HSM3 – DNA mismatch repair protein HSM3 in Saccharomyces cerevisiae

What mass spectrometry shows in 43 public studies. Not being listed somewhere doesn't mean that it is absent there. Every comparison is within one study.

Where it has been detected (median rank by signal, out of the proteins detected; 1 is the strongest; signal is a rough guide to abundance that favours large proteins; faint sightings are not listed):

cultured cells — #1800 of 3600 (41 studies, middle half 1400 to 2200)
meiotic cells — #1800 of 2600 (1 study)

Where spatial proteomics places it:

cytosol — yeast cells

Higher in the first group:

desiccated and rehydrated soluble fraction vs total lysate [clarified lysate of Saccharomyces cerevisiae BY4742 cells from log-phase culture]: 1.6x (n=3)

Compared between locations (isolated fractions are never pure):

Elo3-isolated ER membranes vs whole cell lysate [Saccharomyces cerevisiae cells expressing Elo3 bait grown in SCD complete medium]: 1.7x lower (n=3)
Rtn1-isolated ER membranes vs whole cell lysate [Saccharomyces cerevisiae cells expressing Rtn1 bait grown in SCD complete medium]: 2.1x lower (n=3)